# Ribosome biogenesis protein WDR12 (WDR12) in Equus caballus [A0A9L0S807]

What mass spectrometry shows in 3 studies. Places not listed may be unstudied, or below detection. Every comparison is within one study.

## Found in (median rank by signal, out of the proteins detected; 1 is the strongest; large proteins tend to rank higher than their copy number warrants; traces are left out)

right atrium: #1800 of 3000 (1 study)
left atrium: #2000 of 3100 (1 study)
myofibroblasts: #2200 of 3200 (1 study)
superficial digital flexor tendon: #3200 of 4600 (1 study)